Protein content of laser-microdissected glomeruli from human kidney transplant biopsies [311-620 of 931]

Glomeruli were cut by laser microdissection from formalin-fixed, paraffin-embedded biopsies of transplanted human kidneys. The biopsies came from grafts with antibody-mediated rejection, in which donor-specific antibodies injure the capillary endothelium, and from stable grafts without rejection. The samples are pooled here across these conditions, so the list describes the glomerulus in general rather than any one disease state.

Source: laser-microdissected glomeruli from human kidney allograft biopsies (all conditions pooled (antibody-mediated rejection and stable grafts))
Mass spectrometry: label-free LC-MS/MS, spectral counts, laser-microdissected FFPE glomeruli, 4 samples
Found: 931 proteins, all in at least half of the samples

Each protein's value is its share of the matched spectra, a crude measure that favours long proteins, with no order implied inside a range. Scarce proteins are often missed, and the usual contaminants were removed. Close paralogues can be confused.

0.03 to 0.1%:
ACADVL (Very long-chain specific acyl-CoA dehydrogenase, mitochondrial) [P49748]; ACAT1 (Acetyl-CoA acetyltransferase, mitochondrial) [P24752]; ACTR1A (Alpha-centractin) [P61163]; ACTR2 (Actin-related protein 2) [P61160]; AGT (Angiotensinogen) [P01019]; AHCY (Adenosylhomocysteinase) [P23526]; AIF1L (Allograft inflammatory factor 1-like) [Q9BQI0]; AK3 (GTP:AMP phosphotransferase AK3, mitochondrial) [Q9UIJ7]; AKR7A2 (Aflatoxin B1 aldehyde reductase member 2) [O43488]; ALAD (Delta-aminolevulinic acid dehydratase) [P13716]; ALDH9A1 (4-trimethylaminobutyraldehyde dehydrogenase) [P49189]; ANPEP (Aminopeptidase N) [P15144]; ANXA11 (Annexin A11) [P50995]; APOA2 (Apolipoprotein A-II) [P02652]; APOL2 (Apolipoprotein L2) [Q9BQE5]; APRT (Adenine phosphoribosyltransferase) [P07741]; ARG1 (Arginase-1) [P05089]; ARHGAP1 (Rho GTPase-activating protein 1) [Q07960]; ARHGDIB (Rho GDP-dissociation inhibitor 2) [P52566]; ARPC2 (Actin-related protein 2/3 complex subunit 2) [O15144]; ARPC3 (Actin-related protein 2/3 complex subunit 3) [O15145]; ARPC4 (Actin-related protein 2/3 complex subunit 4) [P59998]; ASAH1 (Acid ceramidase) [Q13510]; ATIC (Bifunctional purine biosynthesis protein ATIC) [P31939]; ATP1B1 (Sodium/potassium-transporting ATPase subunit beta-1) [P05026]; ATP5PO (ATP synthase peripheral stalk subunit OSCP, mitochondrial) [P48047]; ATP6V1B2 (V-type proton ATPase subunit B, brain isoform) [P21281].
AZGP1 (Zinc-alpha-2-glycoprotein) [P25311]; BDH2 (Dehydrogenase/reductase SDR family member 6) [Q9BUT1]; BGN (Biglycan) [P21810]; BLVRA (Biliverdin reductase A) [P53004]; BLVRB (Flavin reductase (NADPH)) [P30043]; C11orf54 (Ester hydrolase C11orf54) [Q9H0W9]; C9 (Complement component C9) [P02748]; CALR (Calreticulin) [P27797]; CAND1 (Cullin-associated NEDD8-dissociated protein 1) [Q86VP6]; CAPZA1 (F-actin-capping protein subunit alpha-1) [P52907]; CCT2 (T-complex protein 1 subunit beta) [P78371]; CCT3 (T-complex protein 1 subunit gamma) [P49368]; CCT6A (T-complex protein 1 subunit zeta) [P40227]; CCT8 (T-complex protein 1 subunit theta) [P50990]; CD34 (Hematopoietic progenitor cell antigen CD34) [P28906]; CD59 (CD59 glycoprotein) [P13987]; CDC42 (Cell division control protein 42 homolog) [P60953]; CKAP4 (Cytoskeleton-associated protein 4) [Q07065]; CLTA (Clathrin light chain A) [P09496]; CMBL (Carboxymethylenebutenolidase homolog) [Q96DG6]; CNN3 (Calponin-3) [Q15417]; COL1A1 (Collagen alpha-1(I) chain) [P02452]; COL1A2 (Collagen alpha-2(I) chain) [P08123]; COL4A5 (Collagen alpha-5(IV) chain) [P29400]; CORO1B (Coronin-1B) [Q9BR76]; CP (Ceruloplasmin) [P00450]; CPNE3 (Copine-3) [O75131].
CRB2 (Protein crumbs homolog 2) [Q5IJ48]; CRYZ (Quinone oxidoreductase) [Q08257]; CS (Citrate synthase, mitochondrial) [O75390]; CSTB (Cystatin-B) [P04080]; CTNND1 (Catenin delta-1) [O60716]; CTSZ (Cathepsin Z) [Q9UBR2]; CYB5A (Cytochrome b5) [P00167]; CYCS (Cytochrome c) [P99999]; DAG1 (Dystroglycan 1) [Q14118]; DCTN2 (Dynactin subunit 2) [Q13561]; DCXR (L-xylulose reductase) [Q7Z4W1]; DDAH1 (N(G),N(G)-dimethylarginine dimethylaminohydrolase 1) [O94760]; DDAH2 (Putative hydrolase DDAH2) [O95865]; DDN (Dendrin) [O94850]; DDX17 (Probable ATP-dependent RNA helicase DDX17) [Q92841]; DDX39B (Spliceosome RNA helicase DDX39B) [Q13838]; DECR1 (2,4-dienoyl-CoA reductase [(3E)-enoyl-CoA-producing], mitochondrial) [Q16698]; DPEP1 (Dipeptidase 1) [P16444]; DUSP3 (Dual specificity protein phosphatase 3) [P51452]; DYNLL2 (Dynein light chain 2, cytoplasmic) [Q96FJ2]; ECH1 (Delta(3,5)-Delta(2,4)-dienoyl-CoA isomerase, mitochondrial) [Q13011]; EEF1D (Elongation factor 1-delta) [P29692]; EFHD1 (EF-hand domain-containing protein D1) [Q9BUP0]; EFNB1 (Ephrin-B1) [P98172]; EIF4A1 (Eukaryotic initiation factor 4A-I) [P60842]; EIF5A (Eukaryotic translation initiation factor 5A-1) [P63241]; ESD (S-formylglutathione hydrolase) [P10768].
ETFA (Electron transfer flavoprotein subunit alpha, mitochondrial) [P13804]; F2 (Prothrombin) [P00734]; FABP1 (Fatty acid-binding protein, liver) [P07148]; FAH (Fumarylacetoacetase) [P16930]; FGF1 (Fibroblast growth factor 1) [P05230]; FH (Fumarate hydratase, mitochondrial) [P07954]; GALK1 (Galactokinase) [P51570]; GDI1 (Rab GDP dissociation inhibitor alpha) [P31150]; GGCT (Gamma-glutamylcyclotransferase) [O75223]; GLO1 (Lactoylglutathione lyase) [Q04760]; GLOD4 (Glyoxalase domain-containing protein 4) [Q9HC38]; GNAS (Guanine nucleotide-binding protein G(s) subunit alpha isoforms short) [P63092]; GPD1 (Glycerol-3-phosphate dehydrogenase [NAD(+)], cytoplasmic) [P21695]; GRB2 (Growth factor receptor-bound protein 2) [P62993]; GRHPR (Glyoxylate reductase/hydroxypyruvate reductase) [Q9UBQ7]; GSDMA (Gasdermin-A) [Q96QA5]; GSTM1 (Glutathione S-transferase Mu 1) [P09488]; GSTM3 (Glutathione S-transferase Mu 3) [P21266]; GSTT1 (Glutathione S-transferase theta-1) [P30711]; H1-0 (Histone H1.0) [P07305]; H1-10 (Histone H1.10) [Q92522]; H1-2 (Histone H1.2) [P16403]; H2AZ1 (Histone H2A.Z) [P0C0S5]; H2BC11 (Histone H2B type 1-J) [P06899]; HADH (Hydroxyacyl-coenzyme A dehydrogenase, mitochondrial) [Q16836]; HADHA (Trifunctional enzyme subunit alpha, mitochondrial) [P40939]; HADHB (Trifunctional enzyme subunit beta, mitochondrial) [P55084].
HBG2 (Hemoglobin subunit gamma-2) [P69892]; HK1 (Hexokinase-1) [P19367]; HLA-DRA (HLA class II histocompatibility antigen, DR alpha chain) [P01903]; HNRNPA3 (Heterogeneous nuclear ribonucleoprotein A3) [P51991]; HNRNPL (Heterogeneous nuclear ribonucleoprotein L) [P14866]; HNRNPM (Heterogeneous nuclear ribonucleoprotein M) [P52272]; HNRNPU (Heterogeneous nuclear ribonucleoprotein U) [Q00839]; HPD (4-hydroxyphenylpyruvate dioxygenase) [P32754]; HRG (Histidine-rich glycoprotein) [P04196]; HSD17B10 (3-hydroxyacyl-CoA dehydrogenase type-2) [Q99714]; HSD17B4 (Peroxisomal multifunctional enzyme type 2) [P51659]; HSPA4 (Heat shock 70 kDa protein 4) [P34932]; HSPE1 (10 kDa heat shock protein, mitochondrial) [P61604]; IGHG2 (Immunoglobulin heavy constant gamma 2) [P01859]; IGHG3 (Immunoglobulin heavy constant gamma 3) [P01860]; ILF2 (Interleukin enhancer-binding factor 2) [Q12905]; ISYNA1 (Inositol-3-phosphate synthase 1) [Q9NPH2]; ITGA8 (Integrin alpha-8) [P53708]; ITIH1 (Inter-alpha-trypsin inhibitor heavy chain H1) [P19827]; ITIH2 (Inter-alpha-trypsin inhibitor heavy chain H2) [P19823]; ITIH4 (Inter-alpha-trypsin inhibitor heavy chain H4) [Q14624]; KCTD12 (BTB/POZ domain-containing protein KCTD12) [Q96CX2]; KHK (Ketohexokinase) [P50053]; KIRREL1 (Kin of IRRE-like protein 1) [Q96J84]; KNG1 (Kininogen-1) [P01042]; KPNB1 (Importin subunit beta-1) [Q14974]; LAMP1 (Lysosome-associated membrane glycoprotein 1) [P11279].
LCP1 (Plastin-2) [P13796]; LGALS3 (Galectin-3) [P17931]; LMNB2 (Lamin-B2) [Q03252]; LPP (Lipoma-preferred partner) [Q93052]; MACROH2A1 (Core histone macro-H2A.1) [O75367]; MAPK1 (Mitogen-activated protein kinase 1) [P28482]; MAPK3 (Mitogen-activated protein kinase 3) [P27361]; MIF (Macrophage migration inhibitory factor) [P14174]; MT-CO2 (Cytochrome c oxidase subunit 2) [P00403]; MYL9 (Myosin regulatory light polypeptide 9) [P24844]; NCCRP1 (F-box only protein 50) [Q6ZVX7]; NCL (Nucleolin) [P19338]; NDRG1 (Protein NDRG1) [Q92597]; NDRG2 (Protein NDRG2) [Q9UN36]; NFASC (Neurofascin) [O94856]; NIT2 (Omega-amidase NIT2) [Q9NQR4]; NONO (Non-POU domain-containing octamer-binding protein) [Q15233]; NQO1 (NAD(P)H dehydrogenase [quinone] 1) [P15559]; P0DOX8 (Immunoglobulin lambda-1 light chain); PAFAH1B2 (Platelet-activating factor acetylhydrolase IB subunit alpha2) [P68402]; PARD3B (Partitioning defective 3 homolog B) [Q8TEW8]; PBLD (Phenazine biosynthesis-like domain-containing protein) [P30039]; PCBP2 (Poly(rC)-binding protein 2) [Q15366]; PDCD6 (Programmed cell death protein 6) [O75340]; PDIA6 (Protein disulfide-isomerase A6) [Q15084]; PEPD (Xaa-Pro dipeptidase) [P12955]; PGM1 (Phosphoglucomutase-1) [P36871].
PHB1 (Prohibitin 1) [P35232]; PICALM (Phosphatidylinositol-binding clathrin assembly protein) [Q13492]; PKP1 (Plakophilin-1) [Q13835]; PLG (Plasminogen) [P00747]; PNP (Purine nucleoside phosphorylase) [P00491]; PPA1 (Inorganic pyrophosphatase) [Q15181]; PRDX3 (Thioredoxin-dependent peroxide reductase, mitochondrial) [P30048]; PRDX5 (Peroxiredoxin-5, mitochondrial) [P30044]; PRKAR2A (cAMP-dependent protein kinase type II-alpha regulatory subunit) [P13861]; PSAT1 (Phosphoserine aminotransferase) [Q9Y617]; PSMA1 (Proteasome subunit alpha type-1) [P25786]; PSMA3 (Proteasome subunit alpha type-3) [P25788]; PSMA4 (Proteasome subunit alpha type-4) [P25789]; PSMA5 (Proteasome subunit alpha type-5) [P28066]; PSMA7 (Proteasome subunit alpha type-7) [O14818]; PSMB1 (Proteasome subunit beta type-1) [P20618]; PSMB3 (Proteasome subunit beta type-3) [P49720]; PSME2 (Proteasome activator complex subunit 2) [Q9UL46]; PURA (Transcriptional activator protein Pur-alpha) [Q00577]; QPRT (Nicotinate-nucleotide pyrophosphorylase [carboxylating]) [Q15274]; RAB10 (Ras-related protein Rab-10) [P61026]; RAB14 (Ras-related protein Rab-14) [P61106]; RAB2A (Ras-related protein Rab-2A) [P61019]; RAB5C (Ras-related protein Rab-5C) [P51148]; RAB7A (Ras-related protein Rab-7a) [P51149]; RALY (RNA-binding protein Raly) [Q9UKM9]; RAP1B (Ras-related protein Rap-1b) [P61224].
RBMX (RNA-binding motif protein, X chromosome) [P38159]; RPL12 (Large ribosomal subunit protein uL11) [P30050]; RPL18A (Large ribosomal subunit protein eL20) [Q02543]; RPL23 (Large ribosomal subunit protein uL14) [P62829]; RPL26 (Large ribosomal subunit protein uL24) [P61254]; RPL27 (Large ribosomal subunit protein eL27) [P61353]; RPL35A (Large ribosomal subunit protein eL33) [P18077]; RPL8 (Large ribosomal subunit protein uL2) [P62917]; RPS10 (Small ribosomal subunit protein eS10) [P46783]; RPS11 (Small ribosomal subunit protein uS17) [P62280]; RPS12 (Small ribosomal subunit protein eS12) [P25398]; RPS15A (Small ribosomal subunit protein uS8) [P62244]; RPS16 (Small ribosomal subunit protein uS9) [P62249]; RPS18 (Small ribosomal subunit protein uS13) [P62269]; RPS20 (Small ribosomal subunit protein uS10) [P60866]; RPS26 (Small ribosomal subunit protein eS26) [P62854]; RPS4X (Small ribosomal subunit protein eS4, X isoform) [P62701]; RPS5 (Small ribosomal subunit protein uS7) [P46782]; RPS7 (Small ribosomal subunit protein eS7) [P62081]; RPS8 (Small ribosomal subunit protein eS8) [P62241]; RPS9 (Small ribosomal subunit protein uS4) [P46781]; RTCB (RNA-splicing ligase RtcB homolog) [Q9Y3I0]; S100A6 (Protein S100-A6) [P06703]; S100A8 (Protein S100-A8) [P05109]; S100A9 (Protein S100-A9) [P06702]; SCARB2 (Lysosome membrane protein 2) [Q14108]; SEPTIN11 (Septin-11) [Q9NVA2].
SEPTIN9 (Septin-9) [Q9UHD8]; SERPINB5 (Serpin B5) [P36952]; SERPINB6 (Serpin B6) [P35237]; SERPINF1 (Pigment epithelium-derived factor) [P36955]; SERPING1 (Plasma protease C1 inhibitor) [P05155]; SERPINH1 (Serpin H1) [P50454]; SFN (14-3-3 protein sigma) [P31947]; SLC4A1 (Band 3 anion transport protein) [P02730]; SLK (STE20-like serine/threonine-protein kinase) [Q9H2G2]; SNRPD3 (Small nuclear ribonucleoprotein Sm D3) [P62318]; SNX3 (Sorting nexin-3) [O60493]; SOD1 (Superoxide dismutase [Cu-Zn]) [P00441]; SOD2 (Superoxide dismutase [Mn], mitochondrial) [P04179]; SPTB (Spectrin beta chain, erythrocytic) [P11277]; SQOR (Sulfide:quinone oxidoreductase, mitochondrial) [Q9Y6N5]; SRI (Sorcin) [P30626]; SRP14 (Signal recognition particle 14 kDa protein) [P37108]; SSB (Lupus La protein) [P05455]; ST13P5 (Putative protein FAM10A5) [Q8NFI4]; STX7 (Syntaxin-7) [O15400]; SULT1A1 (Sulfotransferase 1A1) [P50225]; TALDO1 (Transaldolase) [P37837]; TGFB1I1 (Transforming growth factor beta-1-induced transcript 1 protein) [O43294]; TGM2 (Protein-glutamine gamma-glutamyltransferase 2) [P21980]; THSD7A (Thrombospondin type-1 domain-containing protein 7A) [Q9UPZ6]; TKFC (Triokinase/FMN cyclase) [Q3LXA3]; TMOD3 (Tropomodulin-3) [Q9NYL9].
TNKS1BP1 (182 kDa tankyrase-1-binding protein) [Q9C0C2]; TNS3 (Tensin-3) [Q68CZ2]; TPD52L2 (Tumor protein D54) [O43399]; TPM1 (Tropomyosin alpha-1 chain) [P09493]; TPM3 (Tropomyosin alpha-3 chain) [P06753]; TPP1 (Tripeptidyl-peptidase 1) [O14773]; TPT1 (Translationally-controlled tumor protein) [P13693]; TTR (Transthyretin) [P02766]; TUBA1A (Tubulin alpha-1A chain) [Q71U36]; TUFM (Elongation factor Tu, mitochondrial) [P49411]; UBE2N (Ubiquitin-conjugating enzyme E2 N) [P61088]; UGP2 (UTP--glucose-1-phosphate uridylyltransferase) [Q16851]; UQCRC1 (Cytochrome b-c1 complex subunit 1, mitochondrial) [P31930]; USP5 (Ubiquitin carboxyl-terminal hydrolase 5) [P45974]; VDAC1 (Non-selective voltage-gated ion channel VDAC1) [P21796]; VWA1 (von Willebrand factor A domain-containing protein 1) [Q6PCB0]; WDR1 (WD repeat-containing protein 1) [O75083]; XRCC6 (X-ray repair cross-complementing protein 6) [P12956]; ZYX (Zyxin) [Q15942].

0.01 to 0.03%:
ACAA2 (3-ketoacyl-CoA thiolase, mitochondrial) [P42765]; ADH5 (Alcohol dehydrogenase class-3) [P11766]; ANP32A (Acidic leucine-rich nuclear phosphoprotein 32 family member A) [P39687]; APOH (Beta-2-glycoprotein 1) [P02749]; ATP1A1 (Sodium/potassium-transporting ATPase subunit alpha-1) [P05023]; ATP6V1A (V-type proton ATPase catalytic subunit A) [P38606]; B2M (Beta-2-microglobulin) [P61769]; BST1 (ADP-ribosyl cyclase/cyclic ADP-ribose hydrolase 2) [Q10588]; C4BPA (C4b-binding protein alpha chain) [P04003]; CCT5 (T-complex protein 1 subunit epsilon) [P48643]; CFHR1 (Complement factor H-related protein 1) [Q03591]; CTNNA1 (Catenin alpha-1) [P35221]; ECHS1 (Enoyl-CoA hydratase, mitochondrial) [P30084]; ENG (Endoglin) [P17813]; ESYT1 (Extended synaptotagmin-1) [Q9BSJ8]; HSPA2 (Heat shock-related 70 kDa protein 2) [P54652]; KRT8 (Keratin, type II cytoskeletal 8) [P05787]; MAPRE1 (Microtubule-associated protein RP/EB family member 1) [Q15691]; MVP (Major vault protein) [Q14764].
NIPSNAP3A (Protein NipSnap homolog 3A) [Q9UFN0]; NPM1 (Nucleophosmin) [P06748]; NQO2 (Ribosyldihydronicotinamide dehydrogenase [quinone]) [P16083]; NSFL1C (NSFL1 cofactor p47) [Q9UNZ2]; OGDH (2-oxoglutarate dehydrogenase complex component E1) [Q02218]; OSTF1 (Osteoclast-stimulating factor 1) [Q92882]; PCMT1 (Protein-L-isoaspartate(D-aspartate) O-methyltransferase) [P22061]; PGRMC1 (Membrane-associated progesterone receptor component 1) [O00264]; PHB2 (Prohibitin-2) [Q99623]; PHGDH (D-3-phosphoglycerate dehydrogenase) [O43175]; PSMB9 (Proteasome subunit beta type-9) [P28065]; PTGR1 (Prostaglandin reductase 1) [Q14914]; PTPA (Serine/threonine-protein phosphatase 2A activator) [Q15257]; RAD23B (UV excision repair protein RAD23 homolog B) [P54727]; RBP5 (Retinol-binding protein 5) [P82980]; RPL10L (Ribosomal protein uL16-like) [Q96L21]; RPL11 (Large ribosomal subunit protein uL5) [P62913]; RPL24 (Large ribosomal subunit protein eL24) [P83731]; RPL7 (Large ribosomal subunit protein uL30) [P18124].
RTN4 (Reticulon-4) [Q9NQC3]; SORBS3 (Vinexin) [O60504]; STIP1 (Stress-induced-phosphoprotein 1) [P31948]; SUCLG2 (Succinate--CoA ligase [GDP-forming] subunit beta, mitochondrial) [Q96I99]; TINAG (Tubulointerstitial nephritis antigen) [Q9UJW2]; TOM1L2 (TOM1-like protein 2) [Q6ZVM7]; TXN (Thioredoxin) [P10599]; UQCRC2 (Cytochrome b-c1 complex subunit 2, mitochondrial) [P22695]; USP14 (Ubiquitin carboxyl-terminal hydrolase 14) [P54578]; VWF (von Willebrand factor) [P04275].